Protein content of untreated mouse embryonic fibroblasts with non-phosphorylatable eIF2α (S51A) [1-203 of 7726]

These mouse embryonic fibroblasts carry a knock-in serine-to-alanine change at residue 51 of eIF2α (A/A). This blocks the phosphorylation that normally drives the integrated stress response. The cells were grown without drug and lysed whole, as the untreated reference for halofuginone experiments.

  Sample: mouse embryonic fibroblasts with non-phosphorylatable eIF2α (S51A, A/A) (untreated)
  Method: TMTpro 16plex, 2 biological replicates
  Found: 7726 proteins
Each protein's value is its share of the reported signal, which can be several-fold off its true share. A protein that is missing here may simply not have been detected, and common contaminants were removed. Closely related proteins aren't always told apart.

AHNAK nucleoprotein (Ahnak) [E9Q616]: 0.75%; Myosin-9 (Myh9) [Q8VDD5]: 0.67%; Plectin (Plec) [Q9QXS1]: 0.5%; Heat shock cognate 71 kDa protein (Hspa8) [P63017]: 0.47%; Heat shock protein HSP 90-beta (Hsp90ab1) [P11499]: 0.43%; Actin, cytoplasmic 1 (Actb) [P60710]: 0.42%; Elongation factor 2 (Eef2) [P58252]: 0.41%; Filamin-B (Flnb) [Q80X90]: 0.37%; Elongation factor 1-alpha 1 (Eef1a1) [P10126]: 0.35%; Filamin-A (Flna) [Q8BTM8]: 0.34%; Cytoplasmic dynein 1 heavy chain 1 (Dync1h1) [Q9JHU4]: 0.31%; Vimentin (Vim) [P20152]: 0.3%; Alpha-enolase (Eno1) [P17182]: 0.28%; E3 ubiquitin-protein ligase RNF213 (Rnf213) [E9Q555]: 0.27%; Pyruvate kinase PKM (Pkm) [P52480]: 0.26%; Fibronectin (Fn1) [Q3UGY5]: 0.25%; Glyceraldehyde-3-phosphate dehydrogenase (Gapdh) [P16858]: 0.25%; 60 kDa heat shock protein, mitochondrial (Hspd1) [P63038]: 0.25%; Tubulin beta-4B chain (Tubb4b/Tubb4a) [P68372]: 0.24%; Talin-1 (Tln1) [P26039]: 0.24%; Endoplasmic reticulum chaperone BiP (Hspa5) [P20029]: 0.23%; Vinculin (Vcl) [Q64727]: 0.22%; Moesin (Msn) [P26041]: 0.22%; Peptidyl-prolyl cis-trans isomerase A (Ppia) [P17742]: 0.22%.
Alpha-actinin-4 (Actn4) [P57780]: 0.22%; Spectrin alpha chain, non-erythrocytic 1 (Sptan1) [P16546]: 0.21%; Transitional endoplasmic reticulum ATPase (Vcp) [Q01853]: 0.21%; Tubulin alpha-1C chain (Tuba1c/Tuba8) [P68373]: 0.2%; Myoferlin (Myof) [Q69ZN7]: 0.19%; Endoplasmin (Hsp90b1) [P08113]: 0.19%; Fatty acid synthase (Fasn) [P19096]: 0.19%; Clathrin heavy chain 1 (Cltc) [Q68FD5]: 0.19%; Protein disulfide-isomerase (P4hb) [P09103]: 0.18%; Heat shock 70 kDa protein 4 (Hspa4) [Q61316]: 0.18%; Protein disulfide-isomerase A3 (Pdia3) [P27773]: 0.18%; Heat shock protein HSP 90-alpha (Hsp90aa1) [P07901]: 0.18%; Myosin-10 (Myh10) [Q61879]: 0.17%; Stress-induced-phosphoprotein 1 (Stip1) [Q60864]: 0.17%; Eukaryotic initiation factor 4A-I (Eif4a1) [P60843]: 0.17%; 14-3-3 protein epsilon (Ywhae) [P62259]: 0.17%; Filamin-C (Flnc) [Q8VHX6]: 0.16%; Prelamin-A/C (Lmna) [P48678]: 0.16%; Phosphoglycerate kinase 1 (Pgk1) [P09411]: 0.16%; Tropomyosin 1, alpha (Tpm1) [F8WID5]: 0.16%; Stress-70 protein, mitochondrial (Hspa9) [P38647]: 0.15%; Serpin H1 (Serpinh1) [P19324]: 0.15%; Ras GTPase-activating-like protein IQGAP1 (Iqgap1) [Q9JKF1]: 0.15%; Spectrin beta chain, non-erythrocytic 1 (Sptbn1) [Q62261]: 0.15%.
DNA topoisomerase 2-alpha (Top2a) [Q01320]: 0.15%; Alpha-actinin-1 (Actn1) [Q7TPR4]: 0.15%; Polyadenylate-binding protein 1 (Pabpc1) [P29341]: 0.15%; ATP synthase F(1) complex catalytic subunit beta, mitochondrial (Atp5f1b) [P56480]: 0.15%; Nucleolin (Ncl) [P09405]: 0.15%; Large ribosomal subunit protein uL4 (Rpl4) [Q9D8E6]: 0.14%; Nestin (Nes) [Q6P5H2]: 0.14%; Annexin A5 (Anxa5) [P48036]: 0.14%; Heterogeneous nuclear ribonucleoproteins A2/B1 (Hnrnpa2b1) [O88569]: 0.14%; Bifunctional glutamate/proline--tRNA ligase (Eprs1) [Q8CGC7]: 0.14%; Eukaryotic translation initiation factor 4, gamma 1 (Eif4g1) [E9PVC5]: 0.14%; Stalled ribosome sensor GCN1 (Gcn1) [E9PVA8]: 0.14%; U5 small nuclear ribonucleoprotein 200 kDa helicase (Snrnp200) [Q6P4T2]: 0.14%; T-complex protein 1 subunit epsilon (Cct5) [P80316]: 0.14%; Heterogeneous nuclear ribonucleoprotein U (Hnrnpu) [Q8VEK3]: 0.14%; E3 SUMO-protein ligase RanBP2 (Ranbp2) [Q9ERU9]: 0.14%; T-complex protein 1 subunit gamma (Cct3) [P80318]: 0.14%; Calnexin (Canx) [P35564]: 0.14%; Galectin-1 (Lgals1) [P16045]: 0.13%; Probable ATP-dependent RNA helicase DDX5 (Ddx5) [Q61656]: 0.13%; L-lactate dehydrogenase A chain (Ldha) [P06151]: 0.13%; Pre-mRNA-processing-splicing factor 8 (Prpf8) [Q99PV0]: 0.13%; T-complex protein 1 subunit theta (Cct8) [P42932]: 0.13%; Large ribosomal subunit protein uL18 (Rpl5) [P47962]: 0.13%.
Ubiquitin-like modifier-activating enzyme 1 (Uba1) [Q02053]: 0.13%; Cytoskeleton-associated protein 5 (Ckap5) [A2AGT5]: 0.13%; T-complex protein 1 subunit beta (Cct2) [P80314]: 0.12%; Multifunctional protein CAD (Cad) [B2RQC6]: 0.12%; Annexin A1 (Anxa1) [P10107]: 0.12%; Collagen alpha-1(I) chain (Col1a1) [P11087]: 0.12%; Leucine-rich PPR motif-containing protein, mitochondrial (Lrpprc) [Q6PB66]: 0.12%; Calreticulin (Calr) [P14211]: 0.12%; Heterogeneous nuclear ribonucleoprotein A3 (Hnrnpa3) [Q8BG05]: 0.12%; T-complex protein 1 subunit alpha (Tcp1) [P11983]: 0.12%; Importin-5 (Ipo5) [Q8BKC5]: 0.12%; Importin subunit beta-1 (Kpnb1) [P70168]: 0.12%; Annexin A2 (Anxa2) [P07356]: 0.11%; Nucleoprotein TPR (Tpr) [F6ZDS4]: 0.11%; Kinectin (Ktn1) [Q61595]: 0.11%; Rab GDP dissociation inhibitor beta (Gdi2) [Q61598]: 0.11%; D-3-phosphoglycerate dehydrogenase (Phgdh) [Q61753]: 0.11%; Elongation factor 1-gamma (Eef1g) [Q9D8N0]: 0.11%; Chromodomain-helicase-DNA-binding protein 4 (Chd4) [Q6PDQ2]: 0.11%; Myb-binding protein 1A (Mybbp1a) [Q7TPV4]: 0.11%; Heterogeneous nuclear ribonucleoprotein Q (Syncrip) [Q7TMK9]: 0.11%; T-complex protein 1 subunit eta (Cct7) [P80313]: 0.11%; Heterogeneous nuclear ribonucleoprotein K (Hnrnpk) [P61979]: 0.11%; Small ribosomal subunit protein uS2 (Rpsa) [P14206]: 0.11%.
Vigilin (Hdlbp) [Q8VDJ3]: 0.11%; Alanine--tRNA ligase, cytoplasmic (Aars1) [Q8BGQ7]: 0.11%; Tropomyosin alpha-4 chain (Tpm4) [Q6IRU2]: 0.11%; Programmed cell death 6-interacting protein (Pdcd6ip) [Q9WU78]: 0.11%; Transketolase (Tkt) [P40142]: 0.11%; Caldesmon 1 (Cald1) [E9QA15]: 0.1%; Valine--tRNA ligase (Vars1) [Q9Z1Q9]: 0.1%; Nucleolar RNA helicase 2 (Ddx21) [Q9JIK5]: 0.1%; Heterogeneous nuclear ribonucleoprotein L (Hnrnpl) [Q8R081]: 0.1%; T-complex protein 1 subunit delta (Cct4) [P80315]: 0.1%; Structural maintenance of chromosomes protein 2 (Smc2) [Q8CG48]: 0.1%; Isoleucine--tRNA ligase, cytoplasmic (Iars1) [Q8BU30]: 0.1%; Peptidyl-prolyl cis-trans isomerase D (Ppid) [Q9CR16]: 0.1%; Nucleoside diphosphate kinase B (Nme2) [Q01768]: 0.1%; Histone H4 (H4c1) [P62806]: 0.1%; Sarcoplasmic/endoplasmic reticulum calcium ATPase 2 (Atp2a2) [O55143]: 0.1%; Heat shock protein 105 kDa (Hsph1) [Q61699]: 0.1%; Large ribosomal subunit protein uL30 (Rpl7) [P14148]: 0.1%; Microtubule-actin cross-linking factor 1, isoforms 1/2/3/4 (Macf1) [Q9QXZ0]: 0.099%; ATP synthase F(1) complex subunit alpha, mitochondrial (Atp5f1a) [Q03265]: 0.099%; Cullin-associated NEDD8-dissociated protein 1 (Cand1) [Q6ZQ38]: 0.098%; Small ribosomal subunit protein RACK1 (Rack1) [P68040]: 0.098%; N-alpha-acetyltransferase 15, NatA auxiliary subunit (Naa15) [Q80UM3]: 0.098%; 14-3-3 protein zeta/delta (Ywhaz) [P63101]: 0.098%.
Tpm3 protein (Tpm3) [Q58E70]: 0.098%; DNA damage-binding protein 1 (Ddb1) [Q3U1J4]: 0.097%; ATP-citrate synthase (Acly) [Q91V92]: 0.097%; Small ribosomal subunit protein eS4 (Rps4x) [P62702]: 0.096%; Coatomer subunit alpha (Copa) [Q8CIE6]: 0.095%; Lamin-B1 (Lmnb1) [P14733]: 0.094%; Annexin (Anxa6) [Q99JX6]: 0.094%; Protein disulfide-isomerase A4 (Pdia4) [P08003]: 0.094%; Histone H2B type 1-K (H2bc12/H2bc7) [Q8CGP1]: 0.093%; Arginine--tRNA ligase, cytoplasmic (Rars1) [Q9D0I9]: 0.093%; Peroxiredoxin-1 (Prdx1) [P35700]: 0.093%; Sodium/potassium-transporting ATPase subunit alpha-1 (Atp1a1) [Q8VDN2]: 0.093%; Small ribosomal subunit protein uS3 (Rps3) [P62908]: 0.093%; ATP-dependent RNA helicase DDX3X (Ddx3x) [Q62167]: 0.092%; Proliferation-associated protein 2G4 (Pa2g4) [P50580]: 0.092%; Splicing factor, proline- and glutamine-rich (Sfpq) [Q8VIJ6]: 0.092%; AP-2 complex subunit beta (Ap2b1) [Q9DBG3]: 0.092%; Small ribosomal subunit protein eS1 (Rps3a) [P97351]: 0.091%; Eukaryotic translation initiation factor 3 subunit A (Eif3a) [P23116]: 0.091%; Malate dehydrogenase, mitochondrial (Mdh2) [P08249]: 0.091%; Structural maintenance of chromosomes protein 1A (Smc1a) [Q9CU62]: 0.091%; DNA (cytosine-5)-methyltransferase 1 (Dnmt1) [P13864]: 0.091%; T-complex protein 1 subunit zeta (Cct6a) [P80317]: 0.09%; Inosine-5'-monophosphate dehydrogenase 2 (Impdh2) [P24547]: 0.09%.
Leucine--tRNA ligase, cytoplasmic (Lars1) [Q6ZPT2]: 0.089%; Cofilin-1 (Cfl1) [P18760]: 0.089%; Threonine--tRNA ligase 1, cytoplasmic (Tars1) [Q9D0R2]: 0.089%; Structural maintenance of chromosomes protein 3 (Smc3) [Q9CW03]: 0.089%; Thioredoxin (Txn) [P10639]: 0.088%; Translationally-controlled tumor protein (Tpt1) [P63028]: 0.088%; Hypoxia up-regulated protein 1 (Hyou1) [Q9JKR6]: 0.088%; ADP/ATP translocase 1 (Slc25a4) [P48962]: 0.087%; Large ribosomal subunit protein uL3 (Rpl3) [P27659]: 0.087%; GMP synthase [glutamine-hydrolyzing] (Gmps) [Q3THK7]: 0.087%; Ubiquitin-ribosomal protein eS31 fusion protein (Rps27a/Ubc) [P62983]: 0.087%; WD repeat-containing protein 1 (Wdr1) [O88342]: 0.086%; 116 kDa U5 small nuclear ribonucleoprotein component (Eftud2) [O08810]: 0.085%; SERPINE1 mRNA-binding protein 1 (Serbp1) [Q9CY58]: 0.085%; Structural maintenance of chromosomes flexible hinge domain-containing protein 1 (Smchd1) [Q6P5D8]: 0.085%; Glucose-6-phosphate isomerase (Gpi) [P06745]: 0.085%; Exportin-2 (Cse1l) [Q9ERK4]: 0.084%; Fructose-bisphosphate aldolase (Aldoa) [A6ZI44]: 0.084%; 26S proteasome non-ATPase regulatory subunit 2 (Psmd2) [Q8VDM4]: 0.084%; Trifunctional purine biosynthetic protein adenosine-3 (Gart) [Q64737]: 0.084%; Transgelin-2 (Tagln2) [Q9WVA4]: 0.084%; Eukaryotic translation initiation factor 3 subunit B (Eif3b) [Q8JZQ9]: 0.083%; 26S proteasome non-ATPase regulatory subunit 1 (Psmd1) [Q3TXS7]: 0.083%; Nuclear mitotic apparatus protein 1 (Numa1) [E9Q7G0]: 0.083%.
High mobility group box 1 (Hmgb1) [Q497Z6]: 0.083%; Nesprin-2 (Syne2) [Q6ZWQ0]: 0.083%; E3 ubiquitin-protein ligase UBR4 (Ubr4) [A2AN08]: 0.083%; Bifunctional purine biosynthesis protein ATIC (Atic) [Q9CWJ9]: 0.083%; GTP-binding nuclear protein Ran (Ran) [P62827]: 0.083%; Prolyl endopeptidase (Prep) [Q9QUR6]: 0.082%; Staphylococcal nuclease domain-containing protein 1 (Snd1) [Q78PY7]: 0.082%; Cold shock domain-containing protein E1 (Csde1) [Q91W50]: 0.082%; SWI/SNF-related matrix-associated actin-dependent regulator of chromatin subfamily A member 5 (Smarca5) [Q91ZW3]: 0.082%; Large ribosomal subunit protein uL10 (Rplp0) [P14869]: 0.082%; Lysine--tRNA ligase (Kars1) [Q99MN1]: 0.082%; Heterogeneous nuclear ribonucleoprotein D0 (Hnrnpd) [Q60668]: 0.081%; Coatomer subunit beta (Copb1) [Q9JIF7]: 0.081%; Heterogeneous nuclear ribonucleoprotein M (Hnrnpm) [Q9D0E1]: 0.081%; ATP-dependent RNA helicase DHX15 (Dhx15) [O35286]: 0.08%; Nuclear migration protein nudC (Nudc) [O35685]: 0.08%; Unconventional myosin-Ic (Myo1c) [Q9WTI7]: 0.08%; Proteasome adapter and scaffold protein ECM29 (Ecpas) [Q6PDI5]: 0.08%; 26S proteasome regulatory subunit 6A (Psmc3) [O88685]: 0.08%; Protein arginine N-methyltransferase 1 (Prmt1) [Q9JIF0]: 0.08%; C-1-tetrahydrofolate synthase, cytoplasmic (Mthfd1) [Q922D8]: 0.08%; Structural maintenance of chromosomes protein 4 (Smc4) [Q8CG47]: 0.08%; Ran GTPase-activating protein 1 (Rangap1) [P46061]: 0.08%; FACT complex subunit SPT16 (Supt16h) [Q920B9]: 0.079%.
Golgi apparatus protein 1 (Glg1) [Q61543]: 0.079%; Small ribosomal subunit protein uS17 (Rps11) [P62281]: 0.079%; Serine/arginine-rich splicing factor 1 (Srsf1) [Q6PDM2]: 0.079%; Small ribosomal subunit protein uS5 (Rps2) [P25444]: 0.078%; Actin-related protein 3 (Actr3) [Q99JY9]: 0.078%; Adenosylhomocysteinase (Ahcy) [P50247]: 0.078%; Annexin A3 (Anxa3) [O35639]: 0.078%; Fascin (Fscn1) [Q61553]: 0.078%; ATP-dependent RNA helicase A (Dhx9) [E9QNN1]: 0.077%; ATP-binding cassette sub-family E member 1 (Abce1) [P61222]: 0.077%; Splicing factor 3A subunit 1 (Sf3a1) [Q8K4Z5]: 0.077%.

The most abundant proteins are cytoskeletal (AHNAK, myosin-9, plectin, filamins, actin) together with HSP70/HSP90 chaperones and elongation factors EEF2 and EEF1A1. Fibronectin and the collagen chaperone Serpin H1 reflect the fibroblast's secretory, matrix-producing character.